# PRPF38B – Pre-mRNA processing factor 38B in Equus caballus

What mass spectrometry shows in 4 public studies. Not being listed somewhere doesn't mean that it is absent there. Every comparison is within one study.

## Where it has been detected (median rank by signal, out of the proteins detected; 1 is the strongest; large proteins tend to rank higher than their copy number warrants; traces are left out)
articular cartilage  #870 of 3000 (1 study)
superficial digital flexor tendon  #1500 of 4600 (1 study)
deep digital flexor tendon  #1400 of 3900 (1 study)
common digital extensor tendon  #1500 of 3800 (1 study)
myofibroblasts  #1500 of 3200 (1 study)
left atrium  #1500 of 2500 (1 study)